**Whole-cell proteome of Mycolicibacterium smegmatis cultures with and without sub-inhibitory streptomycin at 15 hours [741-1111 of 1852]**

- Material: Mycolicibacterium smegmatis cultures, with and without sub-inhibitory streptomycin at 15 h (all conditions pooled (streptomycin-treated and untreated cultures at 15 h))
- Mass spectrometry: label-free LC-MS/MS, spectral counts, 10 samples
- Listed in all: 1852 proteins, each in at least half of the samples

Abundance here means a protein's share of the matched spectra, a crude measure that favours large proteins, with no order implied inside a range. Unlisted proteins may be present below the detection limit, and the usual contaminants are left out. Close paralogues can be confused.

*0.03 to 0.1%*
symbol	protein name
alr	Alanine racemase
argG	Argininosuccinate synthase
aroB	3-dehydroquinate synthase
aroQ	3-dehydroquinate dehydratase, type II
chdC	Coproheme decarboxylase
cysM	cysteine synthase B
gabD2	Putative succinate-semialdehyde dehydrogenase [NADP(+)]
glpK	glycerol kinase
hemC	porphobilinogen deaminase
iscS	cysteine desulfurase IscS
mqo	Probable malate:quinone oxidoreductase
MSMEG_0020	Periplasmic binding protein
MSMEG_0087	glucitol operon repressor
MSMEG_0114	extracellular solute-binding protein, family protein 3
MSMEG_0146	mosc domain protein
MSMEG_0238	O-acetylhomoserine/O-acetylserine sulfhydrylase
MSMEG_0394	Uncharacterized protein
MSMEG_0441	Mycothiol-dependent maleylpyruvate isomerase metal-binding domain-containing protein
MSMEG_0451	Oxidoreductase, FAD-linked
MSMEG_0639	oligopeptide transport ATP-binding protein AppF
MSMEG_0640	oligopeptide transport ATP-binding protein OppD
MSMEG_0683	SnoaL-like domain-containing protein
MSMEG_0741	Luciferase-like domain-containing protein
MSMEG_0876	short chain dehydrogenase
MSMEG_0918	transcriptional regulator, XRE family protein
MSMEG_1133	bifunctional short chain isoprenyl diphosphate synthase
MSMEG_1374	ribose ABC transporter, periplasmic binding protein
MSMEG_1410	carveol dehydrogenase
MSMEG_1529	serine esterase, cutinase family protein
MSMEG_1642	ABC transporter, ATP-binding protein
MSMEG_1661	D-alanyl-D-alanine carboxypeptidase
MSMEG_1675	pyrimidine-nucleoside phosphorylase
MSMEG_1682	flavin-containing monooxygenase FMO
MSMEG_1734	Gamma-glutamylcyclotransferase
MSMEG_1823	TIGR03089 family protein
MSMEG_1945	ion channel membrane protein
MSMEG_1946	NADH pyrophosphatase
MSMEG_2010	stress responsive A/B Barrel Domain superfamily protein
MSMEG_2201	ZbpA protein
MSMEG_2207	beta-ketothiolase
MSMEG_2249	Luciferase-like domain-containing protein
MSMEG_2436	conserved hypothetical protein
MSMEG_2593	gnat-family protein acetyltransferase
MSMEG_2598	short chain dehydrogenase
MSMEG_2700	DUF3046 domain-containing protein
MSMEG_2752	sigma factor SigB
MSMEG_2760	polyphosphate glucokinase
MSMEG_2982	putative periplasmic binding protein
MSMEG_3041	thiopurine S-methyltransferase (tpmt) superfamily protein
MSMEG_3111	extracellular solute-binding protein, family protein 1
MSMEG_3494	putative secreted protein
MSMEG_3580	antigen 85-C
MSMEG_3657	succinate dehydrogenase
MSMEG_4232	
MSMEG_4242	transcriptional regulatory protein
MSMEG_4308	5'-nucleotidase
MSMEG_4342	metallo-beta-lactamase family protein
MSMEG_4381	Amidase
MSMEG_4580	conserved domain protein
MSMEG_4632	saccharopine dehydrogenase
MSMEG_4664	IolD protein
MSMEG_4934	ATP:cob(I)alamin adenosyltransferase
MSMEG_5029	alkanal monooxygenase alpha chain
MSMEG_5089	Uncharacterized protein
MSMEG_5658	epoxide hydrolase
MSMEG_5664	binding protein
MSMEG_5691	DUF3027 domain-containing protein
MSMEG_5696	'Cold-shock' DNA-binding domain protein
MSMEG_5722	Uncharacterized protein
MSMEG_5726	Uncharacterized protein
MSMEG_5736	cyclase/dehydrase
MSMEG_6020	D-xylose-binding periplasmic protein
MSMEG_6037	2-hydroxy-6-ketonona-2,4-dienedioic acid hydrolase
MSMEG_6213	Manganese containing catalase
MSMEG_6284	cyclopropane-fatty-acyl-phospholipid synthase
MSMEG_6328	tRNA adenosine deaminase
MSMEG_6352	DUF4334 domain-containing protein
MSMEG_6399	antigen 85-C
MSMEG_6407	Cof-like hydrolase
MSMEG_6434	Uncharacterized protein
MSMEG_6584	acyl-CoA dehydrogenase
orB	alpha oxoglutarate ferredoxin oxidoreductase, beta subunit
panC	Pantothenate synthetase
prrA	DNA-binding response regulator PrrA
purQ	phosphoribosylformylglycinamidine synthase I
pyrB	Aspartate carbamoyltransferase catalytic subunit
pyrH	Uridylate kinase
rimM	Ribosome maturation factor RimM
rplN	Large ribosomal subunit protein uL14
rpmA	Large ribosomal subunit protein bL27
rpsT	Small ribosomal subunit protein bS20
thiO	glycine oxidase ThiO
thpD	ectoine hydroxylase
xylA	xylose isomerase

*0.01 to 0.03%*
gene name	description
ackA	Acetate kinase
argB	Acetylglutamate kinase
argR	arginine repressor
arsC	arsenate reductase
aspS	Aspartate--tRNA(Asp/Asn) ligase
atzF	allophanate hydrolase
bioA	adenosylmethionine-8-amino-7-oxononanoate transaminase
cwsA	Cell wall synthesis protein CwsA
def	Peptide deformylase
dhaK	dihydroxyacetone kinase, DhaK subunit
dthD	D-threitol dehydrogenase
eccA1	ESX-1 secretion system protein EccA1
ectB	diaminobutyrate--2-oxoglutarate aminotransferase
egtC	Gamma-glutamyl-hercynylcysteine sulfoxide hydrolase
fbaA	fructose-bisphosphate aldolase, class II
fmt	Methionyl-tRNA formyltransferase
hemB	delta-aminolevulinic acid dehydratase
hemD	uroporphyrinogen-III synthase
hpt	hypoxanthine phosphoribosyltransferase
hutH	histidine ammonia-lyase
hutU	Urocanate hydratase
hypE	hydrogenase expression/formation protein HypE
ilvA	threonine dehydratase
infA	Translation initiation factor IF-1
inhA	Enoyl-[acyl-carrier-protein] reductase [NADH]
ksgA	dimethyladenosine transferase
kshA	3-ketosteroid-9-alpha-monooxygenase, oxygenase component
lepA	GTP-binding protein LepA
lppH	putative conserved lipoprotein lpph
ltaE	L-threonine aldolase, low-specificity
map	methionine aminopeptidase, type I
menD	2-succinyl-5-enolpyruvyl-6-hydroxy-3-cyclohexene-1-carboxylate synthase
mftC	Mycofactocin maturase MftC
moaC	molybdenum cofactor biosynthesis protein C
mshC	L-cysteine:1D-myo-inositol 2-amino-2-deoxy-alpha-D-glucopyranoside ligase
MSMEG_0048	pyridoxamine 5'-phosphate oxidase family protein
MSMEG_0058	Secretion protein EspD
MSMEG_0070	Uncharacterized protein
MSMEG_0077	ESX-1 secretion-associated protein
MSMEG_0078	ESX-1 secretion-associated protein EspA/EspE-like domain-containing protein
MSMEG_0081	DNA-binding protein
MSMEG_0097	Oxidoreductase, zinc-binding dehydrogenase family protein
MSMEG_0100	phosphotyrosine protein phosphatase ptpb
MSMEG_0166	GntR-family protein transcriptional regulator
MSMEG_0187	acetyltransferase
MSMEG_0194	serine esterase, cutinase family protein
MSMEG_0215	YhhW family protein
MSMEG_0230	CopY family transcriptional regulator
MSMEG_0242	Haemophore haem-binding domain-containing protein
MSMEG_0251	NYN domain-containing protein
MSMEG_0261	p40 protein
MSMEG_0282	Ethyl tert-butyl ether degradation protein EthD
MSMEG_0301	Oxidoreductase, FAD-binding
MSMEG_0369	DUF4194 domain-containing protein
MSMEG_0401	putative non-ribosomal peptide synthase
MSMEG_0404	sigma associated protein
MSMEG_0415	NADH-fmn oxidoreductase
MSMEG_0443	Hydrolase, carbon-nitrogen family protein
MSMEG_0447	Uncharacterized protein
MSMEG_0539	transcriptional regulator, Crp/Fnr family protein
MSMEG_0603	putative acyl-CoA dehydrogenase
MSMEG_0629	trans-aconitate 2-methyltransferase
MSMEG_0637	iron-sulfur binding oxidoreductase
MSMEG_0717	aldose 1-epimerase subfamily protein
MSMEG_0753	DUF4878 domain-containing protein
MSMEG_0779	short-chain dehydrogenase/reductase SDR
MSMEG_0806	Hydrolase
MSMEG_0819	N-carbamoyl-L-amino acid amidohydrolase
MSMEG_0863	short chain dehydrogenase
MSMEG_0867	Hydrolase
MSMEG_0882	Uncharacterized protein
MSMEG_0884	glyoxalase family protein
MSMEG_0909	acyl-ACP thioesterase superfamily protein
MSMEG_0978	Aminotransferase, class V superfamily protein
MSMEG_0983	two-component system response regulator
MSMEG_0989	Uncharacterized protein
MSMEG_1021	Glyoxalase/bleomycin resistance protein/dioxygenase
MSMEG_1030	Monooxygenase
MSMEG_1042	Intersectin-EH binding protein Ibp1
MSMEG_1048	Probable enoyl-CoA hydratase EchA17
MSMEG_1053	Pyrrolo-quinoline quinone repeat domain-containing protein
MSMEG_1063	Uncharacterized protein
MSMEG_1066	Uncharacterized protein
MSMEG_1076	Acid stress chaperone HdeA
MSMEG_1112	aconitate hydratase, putative
MSMEG_1136	Secreted protein
MSMEG_1157	short chain dehydrogenase
MSMEG_1255	UvrD/Rep helicase
MSMEG_1260	Uncharacterized protein
MSMEG_1296	Uricase
MSMEG_1340	UPF0336 protein MSMEG_1340
MSMEG_1341	MaoC family protein
MSMEG_1350	cyclopropane-fatty-acyl-phospholipid synthase 1
MSMEG_1376	putative xylulose kinase
MSMEG_1403	cutinase superfamily protein
MSMEG_1419	Mitomycin antibiotics/polyketide fumonisin biosynthesis protein
MSMEG_1451	arylsulfatase
MSMEG_1475	Luciferase-like domain-containing protein
MSMEG_1480	Putative S-adenosyl-L-methionine-dependent methyltransferase MSMEG_1480/MSMEI_1444
MSMEG_1516	thioredoxin reductase
MSMEG_1573	carbohydrate kinase family protein
MSMEG_1695	phosphoglucomutase/phosphomannomutase
MSMEG_1703	amidohydrolase
MSMEG_1736	glycerol-3-phosphate dehydrogenase 2
MSMEG_1758	Uncharacterized protein
MSMEG_1762	piperideine-6-carboxylic acid dehydrogenase
MSMEG_1782	Oxidoreductase, short chain dehydrogenase/reductase family protein
MSMEG_1805	Uncharacterized protein
MSMEG_1868	Uncharacterized protein
MSMEG_1884	Uncharacterized protein
MSMEG_1926	phosphoglycerate mutase family protein
MSMEG_1932	MmpS3 protein
MSMEG_2007	putative HpcE protein
MSMEG_2029	3-ketoacyl-ACP/CoA redutase
MSMEG_2045	Monoxygenase
MSMEG_2072	3-hydroxy-3-methylglutaryl-CoA lyase
MSMEG_2074	AB hydrolase-1 domain-containing protein
MSMEG_2111	Secreted chorismate mutase
MSMEG_2115	Uncharacterized protein
MSMEG_2117	beta-glucoside-specific EII permease
MSMEG_2163	aldehyde dehydrogenase
MSMEG_2205	putative acyl-CoA dehydrogenase
MSMEG_2261	DUF1641 domain-containing protein
MSMEG_2280	pyruvate dehydrogenase
MSMEG_2350	Probable S-adenosylmethionine-dependent methyltransferase MSMEG_2350/MSMEI_2290
MSMEG_2353	secreted protein
MSMEG_2360	4-coumarate:CoA ligase
MSMEG_2397	transcriptional regulatory protein, AsnC family protein
MSMEG_2434	SnoaL-like domain-containing protein
MSMEG_2451	HAD-superfamily protein hydrolase, subfamily protein IIA
MSMEG_2488	[NADP+] succinate-semialdehyde dehydrogenase
MSMEG_2497	amidase family protein
MSMEG_2516	putative oxidoreductase
MSMEG_2529	glyoxylate reductase
MSMEG_2539	thiopurine S-methyltransferase (tpmt) superfamily protein
MSMEG_2648	Sfp-type phosphopantetheinyl transferase
MSMEG_2652	iron repressor protein
MSMEG_2667	HpcH/HpaI aldolase/citrate lyase family protein, putative
MSMEG_2698	Limonene-1,2-epoxide hydrolase domain-containing protein
MSMEG_2728	glutamate transport ATP-binding protein GluA
MSMEG_2738	biotin sulfoxide reductase
MSMEG_2754	DUF3039 domain-containing protein
MSMEG_2756	DUF7455 domain-containing protein
MSMEG_2787	putative riboflavin biosynthesis protein RibD
MSMEG_2926	glycine betaine/carnitine/choline transport ATP-binding protein opuCA
MSMEG_2953	ethyl tert-butyl ether degradation EthD
MSMEG_2999	conserved protein
MSMEG_3027	conserved hypothetical protein
MSMEG_3112	estradiol 17-beta-dehydrogenase 8
MSMEG_3144	putative membrane protein
MSMEG_3155	band 7 protein
MSMEG_3259	acyl-CoA dehydrogenase
MSMEG_3357	metal-dependent phosphohydrolase, HD subdomain
MSMEG_3380	pyridoxamine 5'-phosphate oxidase-related, FMN-binding
MSMEG_3465	acyl-CoA synthase
MSMEG_3477	possible inv protein
MSMEG_3491	Uncharacterized protein
MSMEG_3492	phosphodiesterase
MSMEG_3500	Peroxide stress protein YaaA
MSMEG_3574	TPR domain protein
MSMEG_3594	anthranilate dioxygenase reductase
MSMEG_3608	acetyl-CoA acetyltransferase
MSMEG_3609	hydride transferase 1
MSMEG_3626	
MSMEG_3628	ComA operon protein 2
MSMEG_3685	Transmembrane protein
MSMEG_3745	MutT/nudix family protein
MSMEG_3752	Uncharacterized protein
MSMEG_3754	TPR-repeat-containing protein
MSMEG_3766	Uncharacterized protein
MSMEG_3782	endoribonuclease L-PSP, putative
MSMEG_3888	Protein pafC
MSMEG_3906	tRNA (adenine-N(1)-)-methyltransferase
MSMEG_3908	Thioesterase
MSMEG_4167	alcohol dehydrogenase B
MSMEG_4196	LppL protein
MSMEG_4221	Purine nucleoside phosphorylase
MSMEG_4256	NLP/P60 family protein
MSMEG_4261	ubiquinol-cytochrome c reductase cytochrome c subunit
MSMEG_4262	ubiquinol-cytochrome c reductase iron-sulfur subunit
MSMEG_4320	alkyl hydroperoxide reductase/ Thiol specific antioxidant/ Mal allergen
MSMEG_4329	propionyl-CoA carboxylase beta chain
MSMEG_4396	isochorismatase hydrolase
MSMEG_4538	cysteine desulphurase, SufS
MSMEG_4568	ribonuclease Z
MSMEG_4589	rhodanese domain protein/cystathionine beta-lyase
MSMEG_4647	carbohydrate kinase, PfkB, putative
MSMEG_4681	DUF1542 domain-containing protein
MSMEG_4687	cytosine deaminase
MSMEG_4707	non-heme bromoperoxidase BPO-A2
MSMEG_4713	HpcH/HpaI aldolase/citrate lyase family protein
MSMEG_4715	acyl-CoA dehydrogenase
MSMEG_4742	clavaldehyde dehydrogenase
MSMEG_4975	flavin-nucleotide-binding protein
MSMEG_5015	secreted protein
MSMEG_5022	flavin-containing monooxygenase FMO
MSMEG_5042	ATP-dependent rna helicase, dead/deah box family protein
MSMEG_5068	Mrp protein
MSMEG_5087	Cytokinin riboside 5'-monophosphate phosphoribohydrolase
MSMEG_5156	base excision DNA repair protein, HhH-GPD family protein
MSMEG_5285	Phospholipase, patatin family protein
MSMEG_5330	SIS domain protein
MSMEG_5352	N-acetyltransferase domain-containing protein
MSMEG_5401	Polyketide cyclase / dehydrase and lipid transport
MSMEG_5413	exopolyphosphatase
MSMEG_5494	acyl-CoA dehydrogenase fadE12
MSMEG_5520	Luciferase-like domain-containing protein
MSMEG_5521	acetyl-CoA acetyltransferase
MSMEG_5590	Putative glutamate--cysteine ligase 2-3
MSMEG_5614	3-keto-5-aminohexanoate cleavage enzyme
MSMEG_5635	Kanamycin biosynthetic protein
MSMEG_5642	acetyl-coenzyme a carboxylase carboxyl transferase
MSMEG_5676	citrate synthase
MSMEG_5687	23s ribosomal RNA methyltransferase
MSMEG_5695	glutathione S-transferase
MSMEG_5702	molybdenum cofactor synthesis domain protein
MSMEG_5707	cupin domain protein
MSMEG_5796	Glycine cleavage T-protein (aminomethyl transferase)
MSMEG_5904	conserved domain protein
MSMEG_5906	putative acyl-CoA dehydrogenase
MSMEG_5989	PPE family protein
MSMEG_6024	acetoacetyl-CoA synthase
MSMEG_6031	Putative short-chain type dehydrogenase/reductase MSMEG_6031/MSMEI_5872
MSMEG_6036	Biphenyl-2,3-diol 1,2-dioxygenase
MSMEG_6081	Uncharacterized protein
MSMEG_6190	metallo-beta-lactamase family protein
MSMEG_6193	anion-transporting ATPase
MSMEG_6195	ion-transporting ATPase
MSMEG_6305	Uncharacterized protein
MSMEG_6317	lipolytic enzyme, G-D-S-L
MSMEG_6373	3-keto-5-aminohexanoate cleavage enzyme
MSMEG_6414	Septum formation-related domain-containing protein
MSMEG_6454	Luciferase-like domain-containing protein
MSMEG_6483	methyltransferase type 11
MSMEG_6485	ATP binding protein
MSMEG_6502	EfeO-type cupredoxin-like domain-containing protein
MSMEG_6541	anti-sigma factor antagonist
MSMEG_6663	C5-O-methyltransferase
MSMEG_6665	integral membrane protein
MSMEG_6743	lactoylglutathione lyase
MSMEG_6747	oxidoreductase
MSMEG_6772	homoserine O-acetyltransferase
MSMEG_6842	2,2-dialkylglycine decarboxylase
MSMEG_6874	aldehyde dehydrogenase
MSMEG_6875	endoribonuclease L-PSP family protein
mtnP	S-methyl-5'-thioadenosine phosphorylase
mtrA	DNA-binding response regulator MtrA
nadC	nicotinate-nucleotide pyrophosphorylase
ndh	NADH dehydrogenase
nusA	transcription termination factor NusA
phoP	DNA-binding response regulator PhoP
pknB	Serine/threonine-protein kinase PknB
pncB	putative nicotinate phosphoribosyltransferase
pntA	NAD(P) transhydrogenase, alpha subunit
ppk	polyphosphate kinase
rbfA	Ribosome-binding factor A
rdgB	non-canonical purine NTP pyrophosphatase, RdgB/HAM1 family protein
regX3	Sensory transduction protein RegX3
ribE	riboflavin synthase, alpha subunit
rluB	ribosomal large subunit pseudouridine synthase B
rplP	Large ribosomal subunit protein uL16
rpsK	Small ribosomal subunit protein uS11
rpsS	Small ribosomal subunit protein uS19
tatA	Sec-independent protein translocase protein TatA
tesB	acyl-CoA thioesterase II
treS	Trehalose synthase/amylase TreS
trpB	tryptophan synthase, beta subunit
tsaD	tRNA N6-adenosine threonylcarbamoyltransferase
tylF	Macrocin-O-methyltransferase
ureA	Urease subunit gamma
ureG	urease accessory protein UreG
uvrA	excinuclease ABC, A subunit
vgb	Virginiamycin B lyase
whiA	Probable cell division protein WhiA
whiB2	Transcriptional regulator WhiB2
yajC	preprotein translocase, YajC subunit
ybeY	Endoribonuclease YbeY